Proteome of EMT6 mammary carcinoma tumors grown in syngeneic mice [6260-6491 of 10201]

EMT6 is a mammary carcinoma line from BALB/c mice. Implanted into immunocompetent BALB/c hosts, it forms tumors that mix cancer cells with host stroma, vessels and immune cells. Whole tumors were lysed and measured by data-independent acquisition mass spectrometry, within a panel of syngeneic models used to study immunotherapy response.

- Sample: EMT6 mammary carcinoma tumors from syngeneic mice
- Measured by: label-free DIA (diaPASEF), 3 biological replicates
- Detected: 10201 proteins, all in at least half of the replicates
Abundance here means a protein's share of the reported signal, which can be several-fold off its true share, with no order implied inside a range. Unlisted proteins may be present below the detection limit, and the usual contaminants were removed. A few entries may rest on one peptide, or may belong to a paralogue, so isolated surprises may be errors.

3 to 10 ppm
4-aminobutyrate aminotransferase, mitochondrial (Abat); ATP-binding cassette sub-family C member 4 (Abcc4); sn-1-specific diacylglycerol lipase ABHD11 (Abhd11); Protein ABHD13 (Abhd13); Actin-binding LIM protein 3 (Ablim3); Lysophosphatidic acid phosphatase type 6 (Acp6); Malonate--CoA ligase ACSF3, mitochondrial (Acsf3); Adenylate cyclase type 9 (Adcy9); A-kinase anchor protein 12 (Akap12); UDP-N-acetylglucosamine transferase subunit ALG13 (Alg13); Probable RNA/DNA demethylase ALKBH6 (Alkbh6); Angiomotin (Amot).
Ankyrin repeat and IBR domain-containing protein 1 (Ankib1); AP-4 complex subunit beta-1 (Ap4b1); Rho guanine nucleotide exchange factor 18 (Arhgef18); ADP-ribosylation factor-like protein 11 (Arl11); Cyclic AMP-dependent transcription factor ATF-7 (Atf7); Autophagy-related protein 9A (Atg9a); Atlastin-1 (Atl1); Atrophin-1 (Atn1); Cell death regulator Aven (Aven); Polycomb complex protein BMI-1 (Bmi1); Breast cancer metastasis-suppressor 1-like protein (Brms1l); Complement C1s-1 subcomponent (C1s2).
Carbonic anhydrase 12 (Ca12); E3 ubiquitin-protein ligase Hakai (Cbll1); Coiled-coil domain-containing protein 158 (Ccdc158); Coiled-coil domain-containing protein 97 (Ccdc97); C-C chemokine receptor type 5 (Ccr5); CDC42 small effector protein 1 (Cdc42se1); Chromodomain-helicase-DNA-binding protein 8 (Chd8); C-type lectin domain family 11 member A (Clec11a); C-type lectin domain family 1 member B (Clec1b); C-Maf-inducing protein (Cmip); Chemerin-like receptor 1 (Cmklr1); CKLF-like MARVEL transmembrane domain-containing protein 4 (Cmtm4).
Calponin-1 (Cnn1); Metal transporter CNNM4 (Cnnm4); Cytochrome c oxidase assembly protein COX11, mitochondrial (Cox11); Cytochrome c oxidase assembly protein COX14 (Cox14); Cytochrome c oxidase assembly protein COX18, mitochondrial (Cox18); Cytochrome c oxidase subunit 7A2-like, mitochondrial (Cox7a2l); Carboxypeptidase E (Cpe); CREB-regulated transcription coactivator 1 (Crtc1); Pre-mRNA-splicing factor CWC25 homolog (Cwc25); Microprocessor complex subunit DGCR8 (Dgcr8); Divergent protein kinase domain 2A (Dipk2a); Dynein axonemal heavy chain 8 (Dnah8).
DnaJ homolog subfamily B member 2 (Dnajb2); DnaJ homolog subfamily C member 16 (Dnajc16); DnaJ homolog subfamily C member 21 (Dnajc21); Dynein axonemal light chain 4 (Dnal4); Deoxyribonuclease-2-alpha (Dnase2); DNA (cytosine-5)-methyltransferase 3A (Dnmt3a); Dedicator of cytokinesis protein 3 (Dock3); Protein ecdysoneless homolog (Ecd); Endothelin-1 receptor (Ednra); EEF1AKMT4-ECE2 readthrough transcript protein (Eef1akmt4-Ece2); Ephrin-B1 (Efnb1); ETS domain-containing protein Elk-3 (Elk3).
Ectonucleotide pyrophosphatase/phosphodiesterase family member 7 (Enpp7); Protein C-ets-1 (Ets1); Protein FAM118A (Fam118a); F-box/SPRY domain-containing protein 1 (Fbxo45); FYVE, RhoGEF and PH domain-containing protein 3 (Fgd3); Tissue alpha-L-fucosidase (Fuca1); Polypeptide N-acetylgalactosaminyltransferase 10 (Galnt10); Platelet glycoprotein V (Gp5); GSK3B-interacting protein (Gskip); HAUS augmin-like complex subunit 1 (Haus1); E3 ubiquitin-protein ligase HERC2 (Herc2); Hexosaminidase D (Hexd).
Abasic site processing protein HMCES (Hmces); SWI/SNF-related matrix-associated actin-dependent regulator of chromatin subfamily E member 1-related (Hmg20b); Non-histone chromosomal protein HMG-17 (Hmgn2); Homer protein homolog 3 (Homer3); 4-hydroxyphenylpyruvate dioxygenase-like protein (Hpdl); BLOC-2 complex member HPS5 (Hps5); Iron-sulfur cluster assembly factor IBA57, mitochondrial (Iba57); Intraflagellar transport protein 27 homolog (Ift27); Intraflagellar transport protein 43 homolog (Ift43); Insulin-like growth factor-binding protein 3 (Igfbp3); Immunoglobulin superfamily member 1 (Igsf1); Josephin-2 (Josd2).
Transcription factor Jun (Jun); Histone acetyltransferase KAT6B (Kat6b); Kelch repeat and BTB domain-containing protein 4 (Kbtbd4); KH homology domain-containing protein 4 (Khdc4); Kinesin-like protein KIF1B (Kif1b); Kinesin-like protein KIF22 (Kif22); Kinesin-like protein KIF23 (Kif23); Kinesin light chain 3 (Klc3); Kremen protein 1 (Kremen1); LanC-like protein 3 (Lancl3); LHFPL tetraspan subfamily member 2 protein (Lhfpl2); Leucine-rich repeat-containing protein 25 (Lrrc25).
Latent-transforming growth factor beta-binding protein 2 (Ltbp2); Dual specificity mitogen-activated protein kinase kinase 7 (Map2k7); Mitogen-activated protein kinase 8 (Mapk8); Malignant T-cell-amplified sequence 2 (Mcts2); Mediator of RNA polymerase II transcription subunit 15 (Med15); Mediator of RNA polymerase II transcription subunit 4 (Med4); Mediator of RNA polymerase II transcription subunit 7 (Med7); Mesenteric estrogen-dependent adipogenesis protein (Medag); N(6)-adenosine-methyltransferase non-catalytic subunit METTL14 (Mettl14); Major facilitator superfamily domain-containing protein 3 (Mfsd3); Alpha-1,6-mannosylglycoprotein 6-beta-N-acetylglucosaminyltransferase A (Mgat5); Corrinoid adenosyltransferase MMAB (Mmab).
72 kDa type IV collagenase (Mmp2); Molybdopterin synthase sulfur carrier subunit (Mocs2); rRNA methyltransferase 3, mitochondrial (Mrm3); Large ribosomal subunit protein mL42 (Mrpl42); Mitochondrial ribosome-associated GTPase 1 (Mtg1); Multivesicular body subunit 12A (Mvb12a); SOSS complex subunit B2 (Nabp1); Baculoviral IAP repeat-containing protein 1b (Naip2); Protein NATD1 (Natd1); Neuron navigator 1 (Nav1); Nuclear factor of activated T-cells, cytoplasmic 4 (Nfatc4); Nuclear factor 1 B-type (Nfib).
Origin recognition complex subunit 1 (Orc1); Oxysterol-binding protein-related protein 2 (Osbpl2); 3-oxoacyl-[acyl-carrier-protein] synthase, mitochondrial (Oxsm); Ig heavy chain V region MOPC 47A (P01786); Ig heavy chain V region MOPC 141 (P01819); H-2 class II histocompatibility antigen, E-K alpha chain (P04224); Ig kappa chain V-VI region NQ2-6.1 (P04945); Ig heavy chain V region RF (P18524); Putative P2Y purinoceptor 10 (P2ry10); Probable proline--tRNA ligase, mitochondrial (Pars2); Protocadherin beta-14 (Pcdhb14); mRNA (2'-O-methyladenosine-N(6)-)-methyltransferase (Pcif1).
Protein-L-isoaspartate O-methyltransferase domain-containing protein 2 (Pcmtd2); Phosphatidylcholine transfer protein (Pctp); 3',5'-cyclic-AMP phosphodiesterase 4D (Pde4d); [Pyruvate dehydrogenase [acetyl-transferring]]-phosphatase 1, mitochondrial (Pdp1); Peroxisomal biogenesis factor 19 (Pex19); Peroxisomal ATPase PEX6 (Pex6); Paired immunoglobulin-like receptor B (Pirb); Pleckstrin homology domain-containing family A member 1 (Plekha1); Perilipin-1 (Plin1); Plexin-A2 (Plxna2); Plexin-A3 (Plxna3); DNA polymerase delta subunit 3 (Pold3).
DNA-directed RNA polymerase III subunit RPC2 (Polr3b); Protein-serine O-palmitoleoyltransferase porcupine (Porcn); Periphilin-1 (Pphln1); Serine/threonine-protein phosphatase 6 regulatory subunit 2 (Ppp6r2); Protein phosphatase PTC7 homolog (Pptc7); Peroxiredoxin-like 2A (Prxl2a); Tyrosine-protein phosphatase non-receptor type 14 (Ptpn14); Tyrosine-protein phosphatase non-receptor type 21 (Ptpn21); Protein tyrosine phosphatase receptor type C-associated protein (Ptprcap); 6-pyruvoyl tetrahydrobiopterin synthase (Pts); UPF0488 protein C8orf33 homolog (Q3U6N9); R3H domain-containing protein 4 (R3hdm4).
Ras-related protein Rab-44 (Rab44); Ras-related protein Rab-7b (Rab7b); Ras-related C3 botulinum toxin substrate 3 (Rac3); Retinoic acid receptor gamma (Rarg); RAS guanyl-releasing protein 2 (Rasgrp2); RNA-binding protein 12B-B (Rbm12b2); RNA-binding protein 38 (Rbm38); RNA-binding protein 43 (Rbm43); Retinol dehydrogenase 13 (Rdh13); Ribosomal oxygenase 1 (Riox1); Ribonuclease kappa (Rnasek); Ribose-5-phosphate isomerase (Rpia).
Ribosomal RNA processing protein 36 homolog (Rrp36); Serine/Arginine-related protein 53 (Rsrc1); Runt-related transcription factor 1 (Runx1); SAM and SH3 domain-containing protein 3 (Sash3); Splicing factor, arginine/serine-rich 19 (Scaf1); Septin-4 (Septin4); Phosphatidylcholine:ceramide cholinephosphotransferase 1 (Sgms1); Sharpin (Sharpin); Suppressor of IKBKE 1 (Sike1); NAD-dependent protein deacylase sirtuin-6 (Sirt6); Homeobox protein SIX4 (Six4); Histone RNA hairpin-binding protein (Slbp).
Sodium-dependent phosphate transporter 2 (Slc20a2); Brain mitochondrial carrier protein 1 (Slc25a14); Sulfate transporter (Slc26a2); Sodium/hydrogen exchanger 1 (Slc9a1); Essential MCU regulator, mitochondrial (Smdt1); Alpha-1-syntrophin (Snta1); Suppressor of cytokine signaling 7 (Socs7); Steroid receptor RNA activator 1 (Sra1); Sarcalumenin (Srl); StAR-related lipid transfer protein 5 (Stard5); Double-stranded RNA-binding protein Staufen homolog 2 (Stau2); Spermatid perinuclear RNA-binding protein (Strbp).
Transcription initiation factor TFIID subunit 1 (Taf1); Transcription initiation factor TFIID subunit 7 (Taf7); Protein TANC2 (Tanc2); Tudor domain-containing protein 3 (Tdrd3); Tudor domain-containing protein 6 (Tdrd6); Telomere length regulation protein TEL2 homolog (Telo2); Teneurin-3 (Tenm3); Probable tRNA(His) guanylyltransferase (Thg1l); Protein timeless homolog (Timeless); Tight junction protein 2 (Tjp2); Transmembrane protein 50A (Tmem50a); Protein O-mannosyl-transferase TMTC4 (Tmtc4).
Targeting protein for Xklp2 (Tpx2); Activating signal cointegrator 1 (Trip4); Hamartin (Tsc1); Tuberin (Tsc2); tRNA-splicing endonuclease subunit Sen2 (Tsen2); Tsukushi (Tsku); Dual specificity protein kinase TTK (Ttk); Twisted gastrulation protein homolog 1 (Twsg1); Thioredoxin reductase 3 (Txnrd3); Ubiquitin-associated and SH3 domain-containing protein B (Ubash3b); Ubiquitin-conjugating enzyme E2 B (Ube2b); Ubiquitin-conjugating enzyme E2 J2 (Ube2j2).
Ubiquitin domain-containing protein 1 (Ubtd1); RING finger protein unkempt homolog (Unk); Up-regulator of cell proliferation (Urgcp); USP6 N-terminal-like protein (Usp6nl); Vacuolar protein sorting-associated protein 8 homolog (Vps8); WD repeat and FYVE domain-containing protein 3 (Wdfy3); WD repeat-containing protein 37 (Wdr37); GATOR2 complex protein WDR59 (Wdr59); WD and tetratricopeptide repeats protein 1 (Wdtc1); NEDD4-like E3 ubiquitin-protein ligase WWP2 (Wwp2); XIAP-associated factor 1 (Xaf1); XK-related protein 6 (Xkr6).
Zinc finger and BTB domain-containing protein 20 (Zbtb20); Zinc finger CCCH domain-containing protein 4 (Zc3h4); E3 ubiquitin-protein ligase ZFP91 (Zfp91); Zinc finger protein 771 (Znf771).